# VIT_07s0005g02410, Peptidyl-prolyl cis-trans isomerase, Vitis vinifera

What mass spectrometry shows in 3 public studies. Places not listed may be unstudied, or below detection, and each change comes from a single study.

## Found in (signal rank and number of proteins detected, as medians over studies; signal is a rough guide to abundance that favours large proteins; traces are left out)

* leaf: rank 130 of 2900 (1 study)
* leaf (Vitis vinifera with Grapevine red blotch virus): rank 140 of 3000 (1 study)
* young leaf: rank 280 of 2400 (1 study)
* young leaf (Vitis vinifera with Grapevine red blotch virus): rank 300 of 2400 (1 study)
* leaf petiole: rank 570 of 3900 (1 study)
* leaf petiole (Vitis vinifera with Grapevine red blotch virus): rank 630 of 4000 (1 study)
* berry skin (Vitis vinifera with Vitis berlandieri with Vitis riparia): rank 620 of 1000 (1 study)
* berry skin: rank 660 of 1000 (1 study)
* berry mesocarp: rank 890 of 1400 (1 study)

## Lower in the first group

* veraison vs pre-veraison — berry mesocarp of Niagara Rosada grapevine — 1.6× (n=3)